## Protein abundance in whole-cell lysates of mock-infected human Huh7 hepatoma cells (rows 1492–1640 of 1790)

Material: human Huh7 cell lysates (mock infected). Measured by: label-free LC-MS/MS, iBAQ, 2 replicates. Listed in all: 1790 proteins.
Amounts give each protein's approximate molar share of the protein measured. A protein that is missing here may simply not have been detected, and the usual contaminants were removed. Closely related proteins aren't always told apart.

{"gene": "NIPAL2", "protein_name": "NIPA-like protein 2", "share (ppm)": 12, "detected_in": "2/2"}
{"gene": "FLOT2", "protein_name": "Flotillin-2", "share (ppm)": 12, "detected_in": "2/2"}
{"gene": "GGCT", "protein_name": "Gamma-glutamylcyclotransferase", "share (ppm)": 12, "detected_in": "2/2"}
{"gene": "PLBD2", "protein_name": "Putative phospholipase B-like 2", "share (ppm)": 12, "detected_in": "2/2"}
{"gene": "GPATCH4", "protein_name": "G patch domain-containing protein 4", "share (ppm)": 12, "detected_in": "2/2"}
{"gene": "NPTX2", "protein_name": "Neuronal pentraxin-2", "share (ppm)": 12, "detected_in": "2/2"}
{"gene": "KISS1", "protein_name": "Metastasis-suppressor KiSS-1", "share (ppm)": 12, "detected_in": "2/2"}
{"gene": "FLOT1", "protein_name": "Flotillin-1", "share (ppm)": 12, "detected_in": "2/2"}
{"gene": "DPYSL3", "protein_name": "Dihydropyrimidinase-related protein 3", "share (ppm)": 12, "detected_in": "2/2"}
{"gene": "NUP210", "protein_name": "Nuclear pore membrane glycoprotein 210", "share (ppm)": 12, "detected_in": "2/2"}
{"gene": "SAR1A", "protein_name": "Small COPII coat GTPase SAR1A", "share (ppm)": 11, "detected_in": "2/2"}
{"gene": "DDRGK1", "protein_name": "DDRGK domain-containing protein 1", "share (ppm)": 11, "detected_in": "2/2"}
{"gene": "MPV17", "protein_name": "Mitochondrial inner membrane protein Mpv17", "share (ppm)": 11, "detected_in": "1/2"}
{"gene": "ADSS2", "protein_name": "Adenylosuccinate synthetase isozyme 2", "share (ppm)": 11, "detected_in": "2/2"}
{"gene": "LARP1", "protein_name": "La-related protein 1", "share (ppm)": 11, "detected_in": "2/2"}
{"gene": "LGMN", "protein_name": "Legumain", "share (ppm)": 11, "detected_in": "2/2"}
{"gene": "NPEPPS", "protein_name": "Puromycin-sensitive aminopeptidase", "share (ppm)": 11, "detected_in": "2/2"}
{"gene": "EXOSC10", "protein_name": "Exosome complex component 10", "share (ppm)": 11, "detected_in": "2/2"}
{"gene": "HAX1", "protein_name": "HCLS1-associated protein X-1", "share (ppm)": 11, "detected_in": "2/2"}
{"gene": "HSPA4L", "protein_name": "Heat shock 70 kDa protein 4L", "share (ppm)": 11, "detected_in": "2/2"}
{"gene": "SQLE", "protein_name": "Squalene monooxygenase", "share (ppm)": 11, "detected_in": "2/2"}
{"gene": "GBA1", "protein_name": "Lysosomal acid glucosylceramidase", "share (ppm)": 11, "detected_in": "2/2"}
{"gene": "ZFR", "protein_name": "Zinc finger RNA-binding protein", "share (ppm)": 11, "detected_in": "2/2"}
{"gene": "KIAA2013", "protein_name": "Uncharacterized protein KIAA2013", "share (ppm)": 11, "detected_in": "2/2"}
{"gene": "NUP160", "protein_name": "Nuclear pore complex protein Nup160", "share (ppm)": 11, "detected_in": "2/2"}
{"gene": "CD2BP2", "protein_name": "CD2 antigen cytoplasmic tail-binding protein 2", "share (ppm)": 11, "detected_in": "2/2"}
{"gene": "EEA1", "protein_name": "Early endosome antigen 1", "share (ppm)": 10, "detected_in": "2/2"}
{"gene": "AP2M1", "protein_name": "AP-2 complex subunit mu", "share (ppm)": 10, "detected_in": "2/2"}
{"gene": "TSR1", "protein_name": "Pre-rRNA-processing protein TSR1 homolog", "share (ppm)": 10, "detected_in": "2/2"}
{"gene": "SELENOF", "protein_name": "Selenoprotein F", "share (ppm)": 10, "detected_in": "1/2"}
{"gene": "PCM1", "protein_name": "Pericentriolar material 1 protein", "share (ppm)": 10, "detected_in": "2/2"}
{"gene": "TBCB", "protein_name": "Tubulin-folding cofactor B", "share (ppm)": 10, "detected_in": "1/2"}
{"gene": "GID8", "protein_name": "Glucose-induced degradation protein 8 homolog", "share (ppm)": 10, "detected_in": "2/2"}
{"gene": "PPP6C", "protein_name": "Serine/threonine-protein phosphatase 6 catalytic subunit", "share (ppm)": 10, "detected_in": "2/2"}
{"gene": "RRP12", "protein_name": "RRP12-like protein", "share (ppm)": 10, "detected_in": "2/2"}
{"gene": "DHX57", "protein_name": "Putative ATP-dependent RNA helicase DHX57", "share (ppm)": 10, "detected_in": "2/2"}
{"gene": "USP10", "protein_name": "Ubiquitin carboxyl-terminal hydrolase 10", "share (ppm)": 10, "detected_in": "2/2"}
{"gene": "GNL2", "protein_name": "Nucleolar GTP-binding protein 2", "share (ppm)": 9.9, "detected_in": "2/2"}
{"gene": "PLD1", "protein_name": "Phospholipase D1", "share (ppm)": 9.8, "detected_in": "2/2"}
{"gene": "CRTAP", "protein_name": "Cartilage-associated protein", "share (ppm)": 9.8, "detected_in": "2/2"}
{"gene": "TJP2", "protein_name": "Tight junction protein 2", "share (ppm)": 9.8, "detected_in": "2/2"}
{"gene": "TM9SF2", "protein_name": "Transmembrane 9 superfamily member 2", "share (ppm)": 9.7, "detected_in": "2/2"}
{"gene": "SEC23IP", "protein_name": "SEC23-interacting protein", "share (ppm)": 9.7, "detected_in": "2/2"}
{"gene": "GUSB/PFKM", "protein_name": "Beta-glucuronidase", "share (ppm)": 9.6, "detected_in": "2/2"}
{"gene": "PABPC5", "protein_name": "Polyadenylate-binding protein 5", "share (ppm)": 9.6, "detected_in": "2/2"}
{"gene": "IGF2R", "protein_name": "Cation-independent mannose-6-phosphate receptor", "share (ppm)": 9.6, "detected_in": "2/2"}
{"gene": "EHD4", "protein_name": "EH domain-containing protein 4", "share (ppm)": 9.6, "detected_in": "2/2"}
{"gene": "HIBCH/ADAM5", "protein_name": "3-hydroxyisobutyryl-CoA hydrolase, mitochondrial", "share (ppm)": 9.5, "detected_in": "2/2"}
{"gene": "TTLL12", "protein_name": "Tubulin--tyrosine ligase-like protein 12", "share (ppm)": 9.5, "detected_in": "2/2"}
{"gene": "CEACAM1", "protein_name": "Cell adhesion molecule CEACAM1", "share (ppm)": 9.4, "detected_in": "2/2"}
{"gene": "NDRG4", "protein_name": "Protein NDRG4", "share (ppm)": 9.4, "detected_in": "2/2"}
{"gene": "DSG2", "protein_name": "Desmoglein-2", "share (ppm)": 9.3, "detected_in": "2/2"}
{"gene": "EPB41L5", "protein_name": "Band 4.1-like protein 5", "share (ppm)": 9.1, "detected_in": "2/2"}
{"gene": "AATF", "protein_name": "Protein AATF", "share (ppm)": 9.1, "detected_in": "2/2"}
{"gene": "AKAP17A", "protein_name": "A-kinase anchor protein 17A", "share (ppm)": 8.9, "detected_in": "2/2"}
{"gene": "DOCK7", "protein_name": "Dedicator of cytokinesis protein 7", "share (ppm)": 8.9, "detected_in": "2/2"}
{"gene": "RBM10", "protein_name": "RNA-binding protein 10", "share (ppm)": 8.7, "detected_in": "2/2"}
{"gene": "NADK2/ERFE", "protein_name": "NAD kinase 2, mitochondrial", "share (ppm)": 8.7, "detected_in": "1/2"}
{"gene": "NUP54", "protein_name": "Nucleoporin p54", "share (ppm)": 8.6, "detected_in": "2/2"}
{"gene": "LAD1", "protein_name": "Ladinin-1", "share (ppm)": 8.6, "detected_in": "2/2"}
{"gene": "EDC3", "protein_name": "Enhancer of mRNA-decapping protein 3", "share (ppm)": 8.6, "detected_in": "2/2"}
{"gene": "PTPRF", "protein_name": "Receptor-type tyrosine-protein phosphatase F", "share (ppm)": 8.5, "detected_in": "2/2"}
{"gene": "MAN2A1", "protein_name": "Alpha-mannosidase 2", "share (ppm)": 8.5, "detected_in": "2/2"}
{"gene": "ERBB3", "protein_name": "Receptor tyrosine-protein kinase erbB-3", "share (ppm)": 8.4, "detected_in": "2/2"}
{"gene": "OS9", "protein_name": "Protein OS-9", "share (ppm)": 8.3, "detected_in": "2/2"}
{"gene": "APLP2", "protein_name": "Amyloid beta precursor like protein 2", "share (ppm)": 8.2, "detected_in": "2/2"}
{"gene": "RPF2", "protein_name": "Ribosome production factor 2 homolog", "share (ppm)": 8.2, "detected_in": "2/2"}
{"gene": "CPD", "protein_name": "Carboxypeptidase D", "share (ppm)": 8.2, "detected_in": "2/2"}
{"gene": "SON", "protein_name": "Protein SON", "share (ppm)": 8.2, "detected_in": "2/2"}
{"gene": "AP2A1/AP2A2", "protein_name": "AP-2 complex subunit alpha-1", "share (ppm)": 8.1, "detected_in": "2/2"}
{"gene": "SBDS", "protein_name": "Ribosome maturation protein SBDS", "share (ppm)": 8, "detected_in": "2/2"}
{"gene": "POLR2A", "protein_name": "DNA-directed RNA polymerase II subunit RPB1", "share (ppm)": 8, "detected_in": "2/2"}
{"gene": "C11orf98", "protein_name": "Uncharacterized protein C11orf98", "share (ppm)": 7.9, "detected_in": "1/2"}
{"gene": "ARMT1", "protein_name": "Damage-control phosphatase ARMT1", "share (ppm)": 7.9, "detected_in": "2/2"}
{"gene": "ATP6V0A1", "protein_name": "V-type proton ATPase 116 kDa subunit a 1", "share (ppm)": 7.9, "detected_in": "2/2"}
{"gene": "EMC9/MRPL11", "protein_name": "ER membrane protein complex subunit 9", "share (ppm)": 7.8, "detected_in": "2/2"}
{"gene": "YTHDF2", "protein_name": "YTH domain-containing family protein 2", "share (ppm)": 7.8, "detected_in": "2/2"}
{"gene": "RIC8A", "protein_name": "Chaperone Ric-8A", "share (ppm)": 7.8, "detected_in": "2/2"}
{"gene": "IVD/HSD3B2", "protein_name": "Isovaleryl-CoA dehydrogenase, mitochondrial", "share (ppm)": 7.7, "detected_in": "1/2"}
{"gene": "TMEM126A", "protein_name": "Transmembrane protein 126A", "share (ppm)": 7.6, "detected_in": "1/2"}
{"gene": "FYN/LCK/SRC/…", "protein_name": "Tyrosine-protein kinase Fyn", "share (ppm)": 7.6, "detected_in": "2/2"}
{"gene": "PUM3", "protein_name": "Pumilio homolog 3", "share (ppm)": 7.5, "detected_in": "2/2"}
{"gene": "DKC1", "protein_name": "H/ACA ribonucleoprotein complex subunit DKC1", "share (ppm)": 7.5, "detected_in": "2/2"}
{"gene": "SUPT5H", "protein_name": "Transcription elongation factor SPT5", "share (ppm)": 7.5, "detected_in": "2/2"}
{"gene": "NIT2", "protein_name": "Omega-amidase NIT2", "share (ppm)": 7.4, "detected_in": "1/2"}
{"gene": "PKP2", "protein_name": "Plakophilin-2", "share (ppm)": 7.3, "detected_in": "2/2"}
{"gene": "PLAA", "protein_name": "Phospholipase A-2-activating protein", "share (ppm)": 7.3, "detected_in": "2/2"}
{"gene": "SMARCD1", "protein_name": "SWI/SNF-related matrix-associated actin-dependent regulator of chromatin subfamily D member 1", "share (ppm)": 7.3, "detected_in": "2/2"}
{"gene": "RFC2", "protein_name": "Replication factor C subunit 2", "share (ppm)": 7.3, "detected_in": "2/2"}
{"gene": "SH3GLB1", "protein_name": "Endophilin-B1", "share (ppm)": 7.2, "detected_in": "1/2"}
{"gene": "XPO7", "protein_name": "Exportin-7", "share (ppm)": 7.2, "detected_in": "2/2"}
{"gene": "LPA/PDHA1", "protein_name": "Apolipoprotein(a)", "share (ppm)": 7.2, "detected_in": "2/2"}
{"gene": "DCXR", "protein_name": "L-xylulose reductase", "share (ppm)": 7.2, "detected_in": "2/2"}
{"gene": "CEMIP2", "protein_name": "Cell surface hyaluronidase CEMIP2", "share (ppm)": 7.2, "detected_in": "2/2"}
{"gene": "FAH", "protein_name": "Fumarylacetoacetase", "share (ppm)": 7.2, "detected_in": "2/2"}
{"gene": "IGF2BP2", "protein_name": "Insulin-like growth factor 2 mRNA-binding protein 2", "share (ppm)": 7.2, "detected_in": "1/2"}
{"gene": "TNPO3", "protein_name": "Transportin-3", "share (ppm)": 7.2, "detected_in": "2/2"}
{"gene": "EXOSC9", "protein_name": "Exosome complex component RRP45", "share (ppm)": 7.1, "detected_in": "2/2"}
{"gene": "PES1", "protein_name": "Pescadillo homolog", "share (ppm)": 7.1, "detected_in": "2/2"}
{"gene": "UTRN", "protein_name": "Utrophin", "share (ppm)": 7, "detected_in": "2/2"}
{"gene": "ZCCHC3", "protein_name": "Zinc finger CCHC domain-containing protein 3", "share (ppm)": 7, "detected_in": "2/2"}
{"gene": "HK2", "protein_name": "Hexokinase-2", "share (ppm)": 6.7, "detected_in": "2/2"}
{"gene": "SMARCC2", "protein_name": "SWI/SNF complex subunit SMARCC2", "share (ppm)": 6.7, "detected_in": "2/2"}
{"gene": "DMD", "protein_name": "Dystrophin", "share (ppm)": 6.6, "detected_in": "2/2"}
{"gene": "ITGAM", "protein_name": "Integrin alpha-M", "share (ppm)": 6.5, "detected_in": "2/2"}
{"gene": "CLPTM1L", "protein_name": "Lipid scramblase CLPTM1L", "share (ppm)": 6.5, "detected_in": "2/2"}
{"gene": "OXSR1", "protein_name": "Serine/threonine-protein kinase OSR1", "share (ppm)": 6.5, "detected_in": "2/2"}
{"gene": "PPAN", "protein_name": "Suppressor of SWI4 1 homolog", "share (ppm)": 6.5, "detected_in": "1/2"}
{"gene": "ANXA9", "protein_name": "Annexin A9", "share (ppm)": 6.5, "detected_in": "2/2"}
{"gene": "SEC63", "protein_name": "Translocation protein SEC63 homolog", "share (ppm)": 6.4, "detected_in": "1/2"}
{"gene": "ZNF281", "protein_name": "Zinc finger protein 281", "share (ppm)": 6.4, "detected_in": "1/2"}
{"gene": "PBXIP1", "protein_name": "Pre-B-cell leukemia transcription factor-interacting protein 1", "share (ppm)": 6.4, "detected_in": "2/2"}
{"gene": "TAGLN", "protein_name": "Transgelin", "share (ppm)": 6.3, "detected_in": "2/2"}
{"gene": "GLIS2", "protein_name": "Zinc finger protein GLIS2", "share (ppm)": 6.3, "detected_in": "2/2"}
{"gene": "NMNAT1", "protein_name": "Nicotinamide/nicotinic acid mononucleotide adenylyltransferase 1", "share (ppm)": 6.3, "detected_in": "1/2"}
{"gene": "CLGN", "protein_name": "Calmegin", "share (ppm)": 6.2, "detected_in": "2/2"}
{"gene": "ZRANB2", "protein_name": "Zinc finger Ran-binding domain-containing protein 2", "share (ppm)": 6.2, "detected_in": "2/2"}
{"gene": "MVB12A", "protein_name": "Multivesicular body subunit 12A", "share (ppm)": 6.1, "detected_in": "2/2"}
{"gene": "LRRFIP2", "protein_name": "Leucine-rich repeat flightless-interacting protein 2", "share (ppm)": 6.1, "detected_in": "1/2"}
{"gene": "NUMA1", "protein_name": "Nuclear mitotic apparatus protein 1", "share (ppm)": 6.1, "detected_in": "2/2"}
{"gene": "P3H2", "protein_name": "Prolyl 3-hydroxylase 2", "share (ppm)": 6.1, "detected_in": "2/2"}
{"gene": "TEDC1", "protein_name": "Tubulin epsilon and delta complex protein 1", "share (ppm)": 6, "detected_in": "1/2"}
{"gene": "HCFC1", "protein_name": "Host cell factor 1", "share (ppm)": 6, "detected_in": "2/2"}
{"gene": "ZNF638", "protein_name": "Zinc finger protein 638", "share (ppm)": 6, "detected_in": "2/2"}
{"gene": "SHTN1", "protein_name": "Shootin-1", "share (ppm)": 6, "detected_in": "1/2"}
{"gene": "POLR1E", "protein_name": "DNA-directed RNA polymerase I subunit RPA49", "share (ppm)": 5.9, "detected_in": "1/2"}
{"gene": "SAMM50", "protein_name": "Sorting and assembly machinery component 50 homolog", "share (ppm)": 5.9, "detected_in": "2/2"}
{"gene": "IPO9", "protein_name": "Importin-9", "share (ppm)": 5.9, "detected_in": "1/2"}
{"gene": "SEC24A", "protein_name": "Protein transport protein Sec24A", "share (ppm)": 5.9, "detected_in": "2/2"}
{"gene": "SLC6A20", "protein_name": "Sodium- and chloride-dependent transporter XTRP3", "share (ppm)": 5.9, "detected_in": "2/2"}
{"gene": "PPM1G/INPPL1", "protein_name": "Protein phosphatase 1G", "share (ppm)": 5.8, "detected_in": "2/2"}
{"gene": "CDH17", "protein_name": "Cadherin-17", "share (ppm)": 5.8, "detected_in": "2/2"}
{"gene": "KIF4A", "protein_name": "Chromosome-associated kinesin KIF4A", "share (ppm)": 5.8, "detected_in": "2/2"}
{"gene": "DIAPH1", "protein_name": "Protein diaphanous homolog 1", "share (ppm)": 5.8, "detected_in": "2/2"}
{"gene": "USP15", "protein_name": "Ubiquitin carboxyl-terminal hydrolase 15", "share (ppm)": 5.7, "detected_in": "2/2"}
{"gene": "KPNA1", "protein_name": "Importin subunit alpha-5", "share (ppm)": 5.7, "detected_in": "2/2"}
{"gene": "HLA-C/IGHD", "protein_name": "HLA class I histocompatibility antigen, C alpha chain", "share (ppm)": 5.6, "detected_in": "2/2"}
{"gene": "LTA4H", "protein_name": "Leukotriene A-4 hydrolase", "share (ppm)": 5.6, "detected_in": "2/2"}
{"gene": "PRKRA", "protein_name": "Interferon-inducible double-stranded RNA-dependent protein kinase activator A", "share (ppm)": 5.6, "detected_in": "2/2"}
{"gene": "TMED4", "protein_name": "Transmembrane emp24 domain-containing protein 4", "share (ppm)": 5.6, "detected_in": "2/2"}
{"gene": "NOP9", "protein_name": "Nucleolar protein 9", "share (ppm)": 5.6, "detected_in": "2/2"}
{"gene": "EXOSC4", "protein_name": "Exosome complex component RRP41", "share (ppm)": 5.6, "detected_in": "2/2"}
{"gene": "HUWE1", "protein_name": "E3 ubiquitin-protein ligase HUWE1", "share (ppm)": 5.6, "detected_in": "2/2"}
{"gene": "LUC7L", "protein_name": "Putative RNA-binding protein Luc7-like 1", "share (ppm)": 5.5, "detected_in": "2/2"}
{"gene": "DDX50", "protein_name": "ATP-dependent RNA helicase DDX50", "share (ppm)": 5.4, "detected_in": "2/2"}
{"gene": "IKZF1", "protein_name": "DNA-binding protein Ikaros", "share (ppm)": 5.4, "detected_in": "2/2"}
{"gene": "NOC4L", "protein_name": "Nucleolar complex protein 4 homolog", "share (ppm)": 5.4, "detected_in": "2/2"}
{"gene": "TCAF1", "protein_name": "TRPM8 channel-associated factor 1", "share (ppm)": 5.4, "detected_in": "2/2"}
{"gene": "ASNS", "protein_name": "Asparagine synthetase [glutamine-hydrolyzing]", "share (ppm)": 5.2, "detected_in": "2/2"}